## Rattus norvegicus ATP synthase, H+ transporting, mitochondrial Fo complex, subunit F6 (Atp5j)

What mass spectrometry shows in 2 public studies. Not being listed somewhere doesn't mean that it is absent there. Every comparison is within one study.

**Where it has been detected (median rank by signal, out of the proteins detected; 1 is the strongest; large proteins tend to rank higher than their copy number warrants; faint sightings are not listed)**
left ventricle — rank 110 of 5400 (1 study)
left atrium — rank 140 of 5600 (1 study)
right atrium — rank 150 of 5700 (1 study)
right ventricle — rank 150 of 5300 (1 study)

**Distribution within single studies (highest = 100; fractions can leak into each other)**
left ventricle 100, right ventricle 68, left atrium 43, right atrium 42

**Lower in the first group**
neonatal rat ventricular myocytes in culture | Tbx18 transduction vs GFP transduction | 1.4-fold (n=5)

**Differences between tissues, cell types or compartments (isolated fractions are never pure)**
heart tissue of rats | left atrium vs left ventricle | 2.1-fold lower (n=3)